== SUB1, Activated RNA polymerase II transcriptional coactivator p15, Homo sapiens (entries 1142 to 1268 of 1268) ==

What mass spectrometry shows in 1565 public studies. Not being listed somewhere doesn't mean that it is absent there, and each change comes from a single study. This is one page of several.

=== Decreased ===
  U266 EVs vs MM.1s EVs [extracellular vesicles from human U266 multiple myeloma cells vs extracellular vesicles from human MM.1s multiple myeloma cells]: 3.5× (n=3)

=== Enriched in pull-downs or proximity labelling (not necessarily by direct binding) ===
  ARNTL pull-down vs IgG, enzalutamide-resistant 42D cells [RIME pull-downs from human 42D enzalutamide-resistant prostate cancer cells]: 2.5× (n=4)
  NUDT6 lncRNA pull-down vs control RNA pull-down [biotinylated RNA pull-downs from human aortic smooth muscle cell lysate]: 2.2× (n=6)
  TCL1A antibody pull-down vs IgG isotype control [immunoprecipitates from human chronic lymphocytic leukemia cells vs immunoprecipitates from human B-cell lysates]: 3.7× (n=3)
  RP11-433J24.5 microprotein pull-down vs FLAG control [anti-FLAG pull-downs from human cells expressing FLAG-tagged constructs]: 2.9× (n=3)
  AMANZI G RNA pull-down vs sense control RNA pull-down [RNA pull-downs from nuclear extract of human cultured cells]: 2.8× (n=3)
  45S rRNA FISH+ labeling vs control [streptavidin pull-downs of biotinylated proteins from fixed human cultured cells]: 2.5× (n=3)
  BirA*-ARGLU1 pull-down vs BirA* alone, both vehicle-treated [BioID streptavidin pull-downs of BirA*-ARGLU1 from human Flp-In T-REx 293 cells vs streptavidin pull-downs of BirA* control from human Flp-In T-REx 293 cells]: 120× (n=2)
  BirA-ADAR1 p110 vs BirA-GFP, untreated [BioID proximity-labeling pull-downs from human Flp-In T-REx 293 cells]: quantified only in p110 untreated (n=3)
  BirA-ADAR1 p110 vs BirA-GFP, both interferon alpha 2a treated [BioID proximity-labeling pull-downs from human Flp-In T-REx 293 cells]: quantified only in p110 IFN (n=3)
  BirA-ADAR1 p110 EAA mutant vs BirA-GFP, untreated [BioID proximity-labeling pull-downs from human Flp-In T-REx 293 cells]: quantified only in p110 EAA untreated (n=3)
  BirA-ADAR1 p110 EAA mutant vs BirA-GFP, both interferon alpha 2a treated [BioID proximity-labeling pull-downs from human Flp-In T-REx 293 cells]: quantified only in p110 EAA IFN (n=3); this study has 3 more such comparisons
  SRBD1-HA pull-down vs parental cells without HA tag [anti-HA pull-downs from formaldehyde-crosslinked human HAP1 cells]: 2× (n=4)
  EdU-biotin nascent DNA pull-down vs no biotin-azide control [nascent DNA iPOND pull-downs from human HCT116 cells]: quantified only in untreated (n=3)
  TurboID-UPF3B wild type vs TurboID control [proximity-labelled proteins in human Flp-In T-REx 293 UPF3B knockout cells]: quantified only in UPF3B wild type (n=3)
  full-length RNPS1-TurboID vs NLS-TurboID control [streptavidin pull-downs of biotinylated proteins from human HEK293 Flp-In T-REx cells expressing FLAG-TurboID constructs]: quantified only in RNPS1 full-length (n=4)
  RNPS1 C-terminal deletion-TurboID vs NLS-TurboID control [streptavidin pull-downs of biotinylated proteins from human HEK293 Flp-In T-REx cells expressing FLAG-TurboID constructs]: quantified only in RNPS1 DelC (n=4)
  full-length RNPS1-UltraID vs NLS-UltraID control [streptavidin pull-downs of biotinylated proteins from human HEK293 Flp-In T-REx cells expressing Myc-UltraID constructs]: quantified only in RNPS1 full-length (n=4)
  EHMT2-BirA*Flag pull-down vs BirA*Flag alone [streptavidin pull-downs from human HEK293 cells]: 6.5× (n=3)
  AMP-Rlig1 pull-down vs bead control, unstressed cells [pull-downs with recombinant AMP-Rlig1 from lysates of human HEK293 Rlig1-knockout cells vs pull-downs with beads alone from lysates of human HEK293 Rlig1-knockout cells]: 7.4× (n=3)
  AMP-Rlig1 pull-down vs bead control, menadione-treated cells [pull-downs with recombinant AMP-Rlig1 from lysates of human HEK293 Rlig1-knockout cells vs pull-downs with beads alone from lysates of human HEK293 Rlig1-knockout cells]: 8.8× (n=3)
  hydroxylamine-treated (S-palmitoylated protein enrichment) vs no hydroxylamine control [acyl-biotin exchange streptavidin pull-downs from human HEK293 cells]: quantified only in hydroxylamine (n=4)
  GFP-TRIB2 pull-down vs GFP alone [anti-GFP pull-downs from human HEK293T cells transiently expressing GFP-fusion proteins]: quantified only in TRIB2 (n=3)
  nucleosome pull-down vs empty beads [streptavidin-bead pull-downs from human HEK293T cell lysate]: 150× (n=3)
  chromatosome (unmodified H1.2) pull-down vs empty beads [streptavidin-bead pull-downs from human HEK293T cell lysate]: 110× (n=3)
  Af1521 beads vs empty beads, with wild-type PARP14 expressed [Af1521 macrodomain pull-downs from human HEK293T cells expressing YFP-PARP14 vs empty control-bead pull-downs from human HEK293T cells expressing YFP-PARP14]: 3.3× (n=5, technical repeats)
  Af1521 beads vs empty beads, with macrodomain 1 mutant PARP14 expressed [Af1521 macrodomain pull-downs from human HEK293T cells expressing YFP-PARP14 vs empty control-bead pull-downs from human HEK293T cells expressing YFP-PARP14]: 2.5× (n=5, technical repeats)
  oligo-pS94-NME1 bait vs pS94-NME1 bait [NME1 pull-downs from human HEK293T cell lysate]: quantified only in oligo-pS94-NME1 (n=4, technical repeats)
  oligo-pS94-NME1 bait vs unphosphorylated NME1 bait [NME1 pull-downs from human HEK293T cell lysate]: quantified only in oligo-pS94-NME1 (n=4, technical repeats)
  single-stranded DNA oligomer 033 pull-down vs beads only [lysates of interferon-treated, differentiated HBV-replicating HepG2H1.3 cells, pulled down with streptavidin beads]: 720× (n=4)
  single-stranded DNA oligomer 034 pull-down vs beads only [lysates of interferon-treated, differentiated HBV-replicating HepG2H1.3 cells, pulled down with streptavidin beads]: 1100× (n=4)
  single-stranded DNA oligomer 035 pull-down vs beads only [lysates of interferon-treated, differentiated HBV-replicating HepG2H1.3 cells, pulled down with streptavidin beads]: 660× (n=4)
  double-stranded DNA oligomer 033 pull-down vs beads only [lysates of interferon-treated, differentiated HBV-replicating HepG2H1.3 cells, pulled down with streptavidin beads]: 260× (n=4)
  double-stranded DNA oligomer 034 pull-down vs beads only [lysates of interferon-treated, differentiated HBV-replicating HepG2H1.3 cells, pulled down with streptavidin beads]: 230× (n=4)
  cZNF292 circRNA probe pull-down vs control probe pull-down [2'O-Me RNA antisense affinity purifications from human umbilical vein endothelial cells (HUVEC) lysates]: 4× (n=8)
  probe BG135 pull-down vs control beads [streptavidin bead pull-downs from lysate of human INA-6 myeloma cells]: 29× (n=3)
  ARNTL pull-down vs IgG, cells in FBS [RIME pull-downs from human LNCaP prostate cancer cells]: 2.1× (n=4)
  ERα pull-down vs IgG, both DMSO-treated [RIME pull-downs from human MCF-7 cells]: 2.3× (n=4)
  ERα pull-down vs IgG, both dTRIM24-treated [RIME pull-downs from human MCF-7 cells]: 2.5× (n=4)
  anti-ER pull-down vs rabbit IgG, both DMSO-treated [RIME pull-downs from human MCF7 cells]: 2.5× (n=4)
  anti-ER pull-down vs rabbit IgG, both Nutlin-treated [RIME pull-downs from human MCF7 cells]: 2.3× (n=4)
  IRF9-TurboID vs TurboID-GFP, both with IFN-α2 for 20 min [streptavidin pull-downs of biotinylated proteins from human MRC-5/hTERT lung fibroblasts expressing TurboID fusions]: 2.8× (n=3)
  poly(I:C) vs poly(C) [nucleic acid affinity pull-downs from lysates of human THP-1 cells]: 24× (n=4)
  SMANTIS pulldown in NTC cells vs SMANTIS knockout cells [SMANTIS antisense-oligonucleotide pull-downs from UV-crosslinked human THP-1 monocytic cells]: 2.5× (n=4)
  RNF4-TULIP2 pull-down vs RNF4-TULIP2-ΔGG pull-down [Ni-NTA pull-downs of RNF4-TULIP2 constructs from human U2OS cells]: quantified only in RNF4-TULIP2 (n=2)
  EdU-labelled nascent chromatin capture vs no-EdU control [EdU-labelled nascent chromatin captured by iPOC from human U2OS cells]: 4.1× (n=6)
  TurboID-Δ133p53β pull-down vs TurboID alone [streptavidin pull-downs from human U2OS Flp-In T-REx cells expressing TurboID fusions, induced with tetracycline for 24 h]: quantified only in Δ133p53β (n=3)
  TurboID-Δ40p53α pull-down vs TurboID alone [streptavidin pull-downs from human U2OS Flp-In T-REx cells expressing TurboID fusions, induced with tetracycline for 24 h]: quantified only in Δ40p53α (n=3)
  MXP probe pull-down vs DMSO beads [pull-downs from lysates of BRCA1-corrected human UWB1.289 ovarian cancer cells]: quantified only in Corrected MXP (n=2)
  MXP probe pull-down vs negative-control probe MXP-NC [pull-downs from lysates of BRCA1-corrected human UWB1.289 ovarian cancer cells]: quantified only in Corrected MXP (n=2)

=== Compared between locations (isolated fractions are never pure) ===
  embryonal carcinoma cells vs foreskin fibroblasts [Homo sapiens]: 1.6× higher (n=3)
  primary adipocytes vs stromal vascular fraction [Homo sapiens]: 1.8× lower (n=7)
  density fraction 4 (endo-lysosomal-enriched EVs) vs fraction 1 (plasma membrane-enriched EVs) [extracellular vesicles isolated by density gradient from postmortem brain tissue of individuals with Alzheimer's disease]: 1.6× lower (n=8)
  density fraction 8 vs fraction 1 [extracellular vesicles isolated by density gradient from postmortem brain tissue of individuals with Alzheimer's disease]: 2.9× lower (n=5)
  CAF secretome vs colorectal cancer cell secretome [Homo sapiens culture medium]: 1.6× lower (n=9)
  cancer-associated fibroblasts vs cancer cell lines [Homo sapiens]: 1.9× lower (n=3)
  nucleus vs cytosol, resting cells [Homo sapiens CD4+ T cells]: 2.5× lower (n=3)
  membrane/organelle fraction vs cytosol, resting cells [Homo sapiens CD4+ T cells]: 1.5× lower (n=3)
  nucleus vs cytoplasm in mock-infected cells [Homo sapiens cultured cells]: 1.9× lower (n=4)
  heavy EVs vs small EVs [conditioned medium of human DiFi colorectal cancer cells grown in a 3D hollow-fiber bioreactor]: quantified only in Heavy EVs (n=4)
  non-vesicular fraction vs small EVs [conditioned medium of human DiFi colorectal cancer cells grown in a 3D hollow-fiber bioreactor]: quantified only in Non-vesicular (n=4)
  embryonic stem cells vs foreskin fibroblasts [Homo sapiens]: 1.6× higher (n=3)
  fibroblastic foci vs IPF alveoli [laser-capture microdissected formalin-fixed lung tissue from humans]: 2.6× higher (n=12)
  fibroblasts vs iPSCs [Homo sapiens]: 1.4× lower (n=3)
  nuclear vs cytoplasmic fraction, mock-infected [Homo sapiens foreskin fibroblasts]: 3× lower (n=3)
  microsomes vs cell lysate [human HEK293T cells expressing cleavable epitope-tagged REEP5]: 1.4× lower (n=3)
  HepG2 cells vs PH5CH hepatocytes [Homo sapiens]: 1.6× higher (n=3)
  HLE cells vs PH5CH hepatocytes [Homo sapiens]: 1.6× lower (n=3)
  HT-29 cells vs iPSCs [Homo sapiens]: 1.5× higher (n=3)
  HUVECs vs iPSCs [Homo sapiens]: 1.6× lower (n=3)
  neurites vs somata, wild-type ZNF804A [Homo sapiens iPSC-derived cortical neurons]: 3× lower (n=5)
  KURAMOCHI vs OVSAHO cells [Homo sapiens]: 1.7× higher (n=6)
  KURAMOCHI vs NIHOVCAR3 cells [Homo sapiens]: 3.2× higher (n=6)
  KURAMOCHI vs CAOV3 cells [Homo sapiens]: 3.1× higher (n=6)
  MoVes vs small EVs [extracellular vesicles from human MDA-MB-231 breast cancer cells]: 7.1× lower (n=3)
  monocytes vs CD8+ T cells [Homo sapiens]: 1.8× lower (n=4)
  nucleus vs whole cell input [human neural stem cells]: 1.5× higher (n=4)
  nucleus vs cytosol [human neural stem cells]: 1.9× higher (n=4)
  hSYN1::dTomato+ neurons vs SOX2::EGFP+ progenitors at day 40 [Homo sapiens]: 1.6× higher (n=3)
  hSYN1::dTomato+ neurons vs SOX2::EGFP+ progenitors at day 60 [Homo sapiens]: 1.5× higher (n=3)
  hSYN1::dTomato+ neurons vs SOX2::EGFP+ progenitors at day 90 [Homo sapiens]: 1.3× higher (n=3)
  RKO cells vs iPSCs [Homo sapiens]: 1.6× higher (n=3)
  SCC-25 cells vs HSC-6 cells [Homo sapiens]: 4.2× higher (n=3)
  type II vs type I fibers, before training [Homo sapiens skeletal muscle]: 1.8× higher (n=12)
  type II vs type I fibers, before training [Homo sapiens skeletal muscle]: 1.7× higher (n=12)
  extruded nanovesicles vs whole cell lysate [Homo sapiens trophectoderm stem cells]: 5.1× lower (n=5)

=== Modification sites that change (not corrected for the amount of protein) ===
  K35 acetylation (P53999): MS-275 (3 µM, 24 h) vs untreated [human HAP1 cells]: 1.3× higher (n=3)
  K35 acetylation (P53999): KANSL2 knockout vs wild type [human JJN3 multiple myeloma cells]: 1.3× higher (n=4)
  K38 acetylation (P53999): MS-275 (3 µM, 24 h) vs untreated [human HAP1 cells]: 2.1× higher (n=3)
  K53 acetylation (P53999): KANSL2 knockout vs wild type [human JJN3 multiple myeloma cells]: 1.6× higher (n=4)
  K68 acetylation (P53999): KANSL2 knockout vs wild type [human JJN3 multiple myeloma cells]: 1.4× higher (n=4)
  K80 acetylation (P53999): KANSL2 knockout vs wild type [human JJN3 multiple myeloma cells]: 1.5× higher (n=4)
  S10 phosphorylation (P53999): 18 nM carfilzomib (24 h) vs DMSO [human MM.1S multiple myeloma cells]: 20× higher (n=3)
  S11 phosphorylation (P53999): 18 nM carfilzomib (24 h) vs DMSO [human MM.1S multiple myeloma cells]: 15× higher (n=3)
  S11 phosphorylation (P53999): z-VAD-FMK added to carfilzomib vs carfilzomib alone [human MM.1S multiple myeloma cells]: 6.8× lower (n=3)
  S118 phosphorylation (P53999): HBSS starvation (1 h) vs fed DMEM [human A549 cells]: 1.7× higher (n=6)
  S118 phosphorylation (P53999): MRTX1257 (24 h) vs DMSO [human MIA PaCa-2 pancreatic cancer cells]: 1.3× higher (n=4)
  S118 phosphorylation (P53999): cisplatin for 24 h vs untreated, V5-CT45 cells [human OVCAR5 ovarian cancer cells]: 1.6× lower (n=4)
  S118 phosphorylation (P53999): DYRK1B-SFB overexpression (doxycycline, 36 h) vs DYRK1B control line [human RPE1 epithelial cells]: 1.3× lower (n=2)
  S12 phosphorylation (P53999): 18 nM carfilzomib (24 h) vs DMSO [human MM.1S multiple myeloma cells]: 34× higher (n=3)
  S13 phosphorylation (P53999): 18 nM carfilzomib (24 h) vs DMSO [human MM.1S multiple myeloma cells]: 12× higher (n=3)
  S13 phosphorylation (P53999): z-VAD-FMK added to carfilzomib vs carfilzomib alone [human MM.1S multiple myeloma cells]: 6.4× lower (n=3)
  S15 phosphorylation (P53999): z-VAD-FMK added to carfilzomib vs carfilzomib alone [human MM.1S multiple myeloma cells]: 9.2× lower (n=3)
  S17 phosphorylation (P53999): HBSS starvation (1 h) vs fed DMEM [human A549 cells]: 2.7× lower (n=6)
  S17 phosphorylation (P53999): MitoQ vs untreated [human BE(2)-C MYCN-amplified neuroblastoma cells]: quantified only in MitoQ (n=3)
  S17 phosphorylation (P53999): MRTX1257 (72 h) vs DMSO [human NCI-H358 lung cancer cells]: 1.6× higher (n=4)
  S17 phosphorylation (P53999): activation for 15 min vs unstimulated [human Jurkat T cells]: 1.7× higher (n=3)
  S17 phosphorylation (P53999): activation for 6 h vs unstimulated [human Jurkat T cells]: 1.9× higher (n=3)
  S17 phosphorylation (P53999): activation for 18 h vs unstimulated [human Jurkat T cells]: 2× higher (n=3)
  S17 phosphorylation (P53999): ARS-1620 (24 h) vs DMSO [human MIA PaCa-2 pancreatic cancer cells grown in 3D ultra-low adherence culture]: 8.6× higher (n=3)
  S17 phosphorylation (P53999): MRTX1257 (24 h) vs DMSO [human MIA PaCa-2 pancreatic cancer cells]: 2.8× higher (n=4)
  S17 phosphorylation (P53999): z-VAD-FMK added to carfilzomib vs carfilzomib alone [human MM.1S multiple myeloma cells]: 10× lower (n=3)
  S17 phosphorylation (P53999): cisplatin for 24 h vs untreated, V5-CT45 cells [human OVCAR5 ovarian cancer cells]: 1.8× higher (n=4)
  S17 phosphorylation (P53999): vvDD-IL2 vaccinia virus infection vs mock [human PANC-1 pancreatic carcinoma cells]: 1.8× lower (n=4)
  S19 phosphorylation (P53999): 18 nM carfilzomib (24 h) vs DMSO [human MM.1S multiple myeloma cells]: 9× higher (n=3)
  S19 phosphorylation (P53999): z-VAD-FMK added to carfilzomib vs carfilzomib alone [human MM.1S multiple myeloma cells]: 4.7× lower (n=3)
  S19 phosphorylation (P53999): cisplatin for 24 h vs untreated, V5-CT45 cells [human OVCAR5 ovarian cancer cells]: 9× higher (n=4)
  S50 phosphorylation (P53999): SCF (8 min) vs untreated [human skin-derived mast cells cultured from skin]: quantified only in SCF 8 min (n=3)
  S52 phosphorylation (P53999): doxycycline-induced KRAS G12D vs vehicle [human iPSC-derived alveolar epithelial type 2 cells carrying doxycycline-inducible KRAS G12D]: 1.4× lower (n=4)
  S55 phosphorylation (P53999): 10% serum (10 min) vs untreated [human cardiac myocytes (HCM) in culture]: 150× higher (n=4)
  S55 phosphorylation (P53999): prostaglandin E2 vs untreated [human primary CD8+ T cells]: 2.6× lower (n=5)
  S55 phosphorylation (P53999): 10% serum (10 min) vs untreated [human DLD-1 cells]: 76× higher (n=4)
  S58 phosphorylation (P53999): 10% serum (10 min) vs untreated [human BT-474 cells]: 66× lower (n=4)
  S58 phosphorylation (P53999): 10% serum (10 min) vs untreated [human ML-1 cells]: 69× lower (n=4)
  S58 phosphorylation (P53999): 18 nM carfilzomib (24 h) vs DMSO [human MM.1S multiple myeloma cells]: 33× higher (n=3)
  S9 phosphorylation (P53999): 18 nM carfilzomib (24 h) vs DMSO [human MM.1S multiple myeloma cells]: 34× higher (n=3)
  S9 phosphorylation (P53999): z-VAD-FMK added to carfilzomib vs carfilzomib alone [human MM.1S multiple myeloma cells]: 9× lower (n=3)